Title: Homo sapiens AGK (Acylglycerol kinase, mitochondrial) [Q53H12] (entries 1 to 231 of 924)

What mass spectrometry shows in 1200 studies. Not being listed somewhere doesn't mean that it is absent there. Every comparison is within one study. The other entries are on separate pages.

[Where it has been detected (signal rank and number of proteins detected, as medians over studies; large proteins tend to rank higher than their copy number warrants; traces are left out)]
HEK293T cells (Homo sapiens with Severe acute respiratory syndrome coronavirus 2): rank 220 of 5200 (1 study)
epithelial cells: rank 250 of 2900 (1 study)
MNT-1 cells: rank 400 of 5800 (2 studies, 180 to 630)
Flp-In T-REx 293 cells: rank 500 of 8300 (1 study)
KMS-34 cells: rank 380 of 4700 (1 study)
prostate tumor orthograft (Homo sapiens with Mus musculus): rank 340 of 3000 (1 study)
SU.86.86 cells: rank 610 of 7900 (1 study)
NCI-H929 cells: rank 650 of 8500 (1 study)
pelvis bone marrow: rank 540 of 5500 (1 study)
proximal tubular epithelial cells: rank 610 of 6400 (1 study)
temporal cortex: rank 550 of 4800 (2 studies, 530 to 580)
cultured adipocytes: rank 640 of 6000 (1 study)
KYSE-270 cells: rank 760 of 8300 (1 study)
HBLAK cells: rank 420 of 2400 (1 study)
OPM-2 cells: rank 760 of 8100 (1 study)
prefrontal cortex: rank 620 of 5000 (2 studies, 550 to 690)
temporal artery: rank 560 of 4200 (1 study)
occipital artery: rank 570 of 4200 (1 study)
hippocampal graft (Homo sapiens with Mus musculus): rank 770 of 7600 (1 study)
RC-K8 cells: rank 780 of 7800 (1 study)
glioblastoma primary cells: rank 510 of 3200 (1 study)
NUGC-4 cells: rank 450 of 2300 (1 study)
N/TERT-1 keratinocytes: rank 770 of 6900 (1 study)
lung microvascular endothelial cells: rank 630 of 4600 (1 study)
iPSC-derived endothelial cells: rank 770 of 6700 (1 study)
COR-L24 cells: rank 870 of 8500 (1 study)
OVCAR-8 cells: rank 750 of 6300 (2 studies, 680 to 820)
LP-1 cells: rank 860 of 8100 (1 study)
high-grade glioma: rank 640 of 4600 (1 study)
right ventricle myocardium: rank 500 of 2600 (1 study)
451Lu cells: rank 620 of 4000 (1 study)
MCF7 and T47D cells: rank 850 of 7400 (1 study)
mobilized peripheral blood CD34+ cells: rank 910 of 8300 (1 study)
OV231 cells: rank 860 of 7200 (1 study)
LGG275 astrocytoma cells: rank 750 of 5300 (1 study)
Huh7 xenograft tumor (Homo sapiens with Mus musculus): rank 690 of 4400 (1 study)
cultured cancer cells: rank 950 of 8300 (1 study)
MKN45 cells: rank 510 of 2400 (1 study)
IMR-32 cells: rank 590 of 3200 (1 study)
Expi293F cells: rank 620 of 3400 (1 study)
differentiated neural progenitor cells: rank 820 of 5900 (1 study)
293T cells (Homo sapiens with Severe acute respiratory syndrome coronavirus 2): rank 940 of 7600 (1 study)
OVSAHO cells: rank 760 of 5000 (1 study)
dentate gyrus: rank 760 of 4900 (1 study)
T-REx-293 cells: rank 920 of 7100 (2 studies, 850 to 1000)
differentiated neurons: rank 630 of 3200 (1 study)
vertebra bone marrow: rank 820 of 5400 (1 study)
stem cell-derived cardiomyocyte aggregates: rank 700 of 4000 (1 study)
heart left ventricle: rank 630 of 3100 (5 studies, 530 to 1400)
RH36 cells: rank 740 of 4300 (1 study)
left ventricle: rank 800 of 5000 (5 studies, 620 to 1200)
right atrium: rank 820 of 5200 (2 studies, 800 to 840)
CD8+ T cell clones: rank 600 of 2800 (1 study)
SCaBER cells: rank 840 of 5400 (1 study)
293T cells: rank 840 of 5400 (2 studies, 740 to 930)
premotor cortex: rank 690 of 3700 (1 study)
cardiac organoids: rank 840 of 5200 (2 studies)
BT12 cells: rank 560 of 2400 (1 study)
NB1 cells: rank 1100 of 8300 (2 studies, 850 to 1300)
iPSC-derived dopaminergic neurons: rank 1100 of 8800 (1 study)
D283 Med cells: rank 1100 of 9600 (1 study)
leukemic stem/progenitor cells: rank 1000 of 7800 (1 study)
bladder cancer cell lines: rank 830 of 4900 (1 study)
bile duct: rank 810 of 4600 (1 study)
Panc 10.05 cells: rank 880 of 5500 (1 study)
CD4+CCR6+ T cells: rank 840 of 5000 (1 study)
CHLA-266 cells: rank 630 of 2700 (1 study)
BT-474 cells: rank 1100 of 7700 (2 studies, 960 to 1200)
CD4+ T cells: rank 1100 of 7700 (3 studies, 500 to 1500)
memory T cells: rank 900 of 5500 (1 study)
HEK293T cells: rank 890 of 5400 (44 studies, middle half 660 to 1400)
prostate cancer cells: rank 1000 of 7100 (3 studies, 480 to 1500)
fibroblasts (Homo sapiens with Human betaherpesvirus 5): rank 1000 of 6900 (1 study)
iPSC-derived midbrain dopaminergic neurons: rank 1000 of 6800 (2 studies, 950 to 1100)
TT cells: rank 1100 of 8100 (1 study)
DKFZ-BT40 cells: rank 920 of 5600 (1 study)
WM239A cells: rank 1000 of 7200 (1 study)
retinal pigment epithelium: rank 1100 of 7100 (1 study)
H4 cells: rank 900 of 5100 (1 study)
RMG-1 cells: rank 630 of 2500 (1 study)
JJN-3 cells: rank 1200 of 8400 (1 study)
Huh7 cells (Homo sapiens with MERS coronavirus): rank 1000 of 6900 (1 study)
DKFZ-BT66 cells: rank 960 of 5700 (1 study)
acute myeloid leukemia cells: rank 840 of 4300 (1 study)
patient-derived glioblastoma cells: rank 820 of 4100 (1 study)
left atrium: rank 940 of 5300 (1 study)
LNCaP cells: rank 920 of 5000 (8 studies, middle half 780 to 1000)
PSN1 cells: rank 1200 of 8900 (1 study)
pancreatic cancer cells: rank 1000 of 6300 (3 studies, 620 to 1600)
pelvis: rank 980 of 5400 (1 study)
interventricular septum: rank 980 of 5400 (1 study)
lentoid bodies: rank 1200 of 8700 (1 study)
AMO-1 cells: rank 840 of 3900 (2 studies, 400 to 1300)
mature monocyte-derived dendritic cells (Homo sapiens with human herpesvirus 1): rank 820 of 3800 (1 study)
anterior lens capsule: rank 1000 of 5500 (1 study)
CD8+ CAR-T cells: rank 1100 of 6400 (1 study)
TEX cells: rank 1100 of 6800 (1 study)
NCI-H23 cells: rank 990 of 5400 (2 studies, 560 to 1400)
GSC456 glioblastoma stem cells: rank 1100 of 7000 (1 study)
KURAMOCHI cells: rank 970 of 5100 (1 study)
PC-3 cells: rank 1100 of 6400 (9 studies, middle half 1000 to 1500)
neural stem cells: rank 1300 of 8400 (2 studies, 1200 to 1300)
cortical organoids: rank 960 of 4900 (4 studies, 500 to 1400)
LS174T cells: rank 1100 of 6000 (1 study)
RKO cells: rank 1100 of 5900 (7 studies, 870 to 1700)
skull bone marrow: rank 920 of 4300 (1 study)
HEK293 Flp-In cells: rank 1300 of 8400 (1 study)
valve interstitial cells: rank 1200 of 7600 (1 study)
iPSC-derived cardiac cells: rank 1200 of 6800 (1 study)
HEK293 cells: rank 1100 of 5700 (50 studies, middle half 760 to 1300)
iPSC-derived astrocytes: rank 1200 of 6800 (4 studies, 420 to 3400)
Ewing sarcoma xenograft tumors (Homo sapiens with Mus musculus): rank 1100 of 5600 (1 study)
THP-1 macrophages (Homo sapiens with Vaccinia virus): rank 1200 of 7200 (1 study)
RD cells: rank 1300 of 7700 (2 studies, 1200 to 1300)
MD55A3 cells: rank 1200 of 7700 (1 study)
LN-229 cells: rank 770 of 2900 (1 study)
MM.1S cells: rank 1100 of 5600 (8 studies, middle half 660 to 1600)
astrocytes: rank 1100 of 5600 (1 study)
MCF7-TR cells: rank 810 of 3100 (1 study)
prostate tumor xenograft: rank 560 of 1500 (1 study)
B cells: rank 1000 of 4900 (2 studies, 900 to 1100)
HEK293T cells (Homo sapiens with Human immunodeficiency virus 2): rank 410 of 820 (1 study)
SK-MEL-2 cells: rank 1200 of 6600 (1 study)
adipocytes: rank 890 of 3700 (2 studies, 560 to 1200)
induced neurons: rank 1100 of 5900 (5 studies, 720 to 3300)
MKL-1 cells (Homo sapiens with Merkel cell polyomavirus): rank 920 of 3900 (1 study)
iPSC-derived neurons: rank 1200 of 6800 (6 studies, 1000 to 1500)
white matter: rank 930 of 4000 (2 studies, 740 to 1100)
monocyte-derived mature dendritic cells (Homo sapiens with Human alphaherpesvirus 1): rank 920 of 3900 (1 study)
BT-20 cells: rank 1100 of 6000 (2 studies, 1000 to 1200)
cerebral cortex: rank 1100 of 5500 (5 studies, 720 to 1600)
Hs 578T cells: rank 1100 of 5800 (1 study)
PNT1A cells: rank 1100 of 5300 (1 study)
HepAD38 cells: rank 990 of 4400 (1 study)
iPSC-derived retinal pigment epithelium: rank 1300 of 7600 (1 study)
H1299 cells: rank 1300 of 7300 (3 studies, 1200 to 2300)
glioblastoma cells: rank 1200 of 6400 (5 studies, 410 to 2600)
paraganglioma: rank 890 of 3500 (1 study)
K562 cells: rank 1200 of 5900 (23 studies, middle half 930 to 1400)
HMy2.C1R cells: rank 1300 of 7700 (1 study)
myospheres: rank 760 of 2500 (1 study)
U-87 MG cells: rank 1300 of 7400 (3 studies, 730 to 1400)
Kasumi-1 cells: rank 1100 of 5200 (2 studies, 740 to 1500)
MDA-MB-435 cells: rank 690 of 2000 (1 study)
teratoma: rank 900 of 3400 (1 study)
MEG-01 cells: rank 1300 of 7300 (2 studies, 1200 to 1400)
H441 cells: rank 1300 of 7600 (3 studies, 930 to 1600)
glioma stem cells: rank 1300 of 7000 (3 studies, 1100 to 1300)
OVCAR-3 cells: rank 1400 of 8700 (2 studies, 1000 to 1800)
ME-1 cells: rank 1200 of 5800 (1 study)
SW620 cells: rank 1300 of 6500 (5 studies, 1000 to 2000)
T-ALL cells: rank 1400 of 7500 (1 study)
CuFi-5 cells: rank 950 of 3700 (1 study)
gingival epithelial cells: rank 530 of 1100 (1 study)
fibroblasts (Homo sapiens with Murine respirovirus): rank 1300 of 7300 (1 study)
astrocytes (Homo sapiens with Severe acute respiratory syndrome coronavirus 2): rank 1200 of 5600 (1 study)
KGN cells: rank 1000 of 4100 (3 studies, 930 to 1300)
right atrial appendage: rank 990 of 3900 (1 study)
glioblastoma stem cells: rank 860 of 2900 (2 studies, 630 to 1100)
vertebra: rank 1200 of 5700 (1 study)
peripheral blood mononuclear cells: rank 1200 of 6100 (4 studies, 1000 to 1400)
NCI-H660 cells: rank 1600 of 9500 (1 study)
colorectal cancer organoids: rank 1300 of 6300 (2 studies, 810 to 1700)
pluripotent stem cell-derived neurons: rank 1000 of 4100 (1 study)
naive T cells: rank 1200 of 5400 (1 study)
CD34+ hematopoietic stem/progenitor cells: rank 1300 of 7000 (1 study)
MIA PaCa-2 cells: rank 1300 of 6100 (9 studies, middle half 1100 to 1600)
cholangiocytes: rank 1400 of 7500 (1 study)
LS1034 cells: rank 1400 of 7900 (1 study)
granulosa cells: rank 1000 of 4000 (4 studies, 550 to 1800)
astrocytes (Homo sapiens with Human immunodeficiency virus 1 with Severe acute respiratory syndrome coronavirus 2): rank 1200 of 5600 (1 study)
NCI-H1975 cells: rank 1200 of 5500 (2 studies, 820 to 1600)
iPSC-derived microglia: rank 1100 of 4800 (4 studies, 1100 to 1800)
A549 cells (Homo sapiens with Influenza B virus): rank 1200 of 5300 (1 study)
MOLT-4 cells: rank 1200 of 5600 (2 studies, 800 to 1600)
SW1710 cells: rank 820 of 2500 (1 study)
HFFF-TERT fibroblasts (Homo sapiens with Human betaherpesvirus 5): rank 1400 of 7000 (2 studies, 1200 to 1600)
OMM2.5 cells: rank 950 of 3400 (1 study)
neural progenitor cells: rank 1300 of 6500 (4 studies, 810 to 2100)
EA.hy926 cells: rank 1500 of 7900 (2 studies, 1400 to 1500)
left ventricle myocardium: rank 870 of 2700 (2 studies, 290 to 1400)
OCI-Ly1 cells: rank 1500 of 7900 (1 study)
AML blasts: rank 1300 of 5800 (2 studies, 1100 to 1400)
SH-SY5Y cells: rank 1400 of 7100 (15 studies, middle half 1100 to 1500)
occipital cortex: rank 1000 of 3800 (1 study)
iPSC-derived neuronal cells: rank 1500 of 7600 (1 study)
GAMG cells: rank 1400 of 7000 (2 studies, 950 to 1800)
peripheral blood leukemia cells: rank 1300 of 5600 (3 studies, 1100 to 1400)
skull: rank 1200 of 5100 (1 study)
iPSC-derived cardiomyocytes: rank 1300 of 6000 (7 studies, 700 to 1700)
internal thoracic artery endothelial cells: rank 930 of 3000 (1 study)
bone marrow: rank 1100 of 3800 (2 studies, 980 to 1100)
cerebellum: rank 1000 of 3700 (5 studies, 760 to 1200)
SK-N-SH cells: rank 980 of 3300 (1 study)
brain endothelial cells: rank 1600 of 8500 (1 study)
NCI-H292 cells: rank 1300 of 6000 (1 study)
mature monocyte-derived dendritic cells: rank 1100 of 3800 (1 study)
bronchial epithelial cells (Homo sapiens with Severe acute respiratory syndrome coronavirus 2): rank 1200 of 5400 (1 study)
PEO1 cells: rank 1400 of 6300 (1 study)
HAP1 cells: rank 1400 of 7100 (10 studies, middle half 1300 to 1700)
nasal mucosa: rank 1100 of 4000 (1 study)
kidney tubular epithelial cells: rank 1700 of 9200 (1 study)
Huh7 cells: rank 1500 of 7300 (10 studies, middle half 1100 to 1800)
SK-N-SH cells (Homo sapiens with Severe acute respiratory syndrome coronavirus 2): rank 1200 of 4600 (1 study)
WaGa cells (Homo sapiens with Merkel cell polyomavirus): rank 1100 of 4200 (1 study)
middle temporal gyrus: rank 1000 of 3200 (1 study)
hCMEC/D3 cells: rank 1300 of 5500 (2 studies, 920 to 1700)
placenta barrier model: rank 1500 of 7000 (1 study)
prostate cancer organoids: rank 1500 of 7100 (1 study)
lung endothelial cells: rank 1600 of 8500 (1 study)
neurons: rank 1300 of 5800 (1 study)
22Rv1 cells: rank 1300 of 5100 (9 studies, middle half 1100 to 1800)
iPSC-derived myoblasts: rank 1300 of 5700 (1 study)
urothelial tumoroids: rank 1100 of 3800 (1 study)
sensorimotor cortex: rank 1000 of 3200 (1 study)
temporal lobe: rank 1100 of 3800 (1 study)
heart: rank 1000 of 3500 (4 studies, 930 to 1400)
blood outgrowth endothelial cells: rank 1600 of 8300 (1 study)
ES-2 cells: rank 1200 of 4800 (1 study)
liver endothelial cells: rank 1600 of 8400 (1 study)
enteroids: rank 1400 of 6300 (1 study)
dermal microvascular endothelial cells: rank 1500 of 6700 (2 studies, 1400 to 1500)
intestinal epithelial cell monolayers: rank 1300 of 5500 (1 study)
CD34+ bone marrow cells: rank 1100 of 4100 (1 study)
A549 cells (Homo sapiens with Severe acute respiratory syndrome coronavirus 2): rank 1100 of 4100 (4 studies, 960 to 1300)
A2780 cells: rank 1500 of 7300 (3 studies, 1200 to 2400)
kidney endothelial cells: rank 1700 of 8500 (1 study)
kidney tubulointerstitium: rank 1500 of 6800 (1 study)
peripheral blood AML blasts: rank 1300 of 5500 (1 study)
A549 cells (Homo sapiens with Human adenovirus C serotype 5): rank 1300 of 5600 (1 study)
LNCaP-abl cells: rank 780 of 1900 (1 study)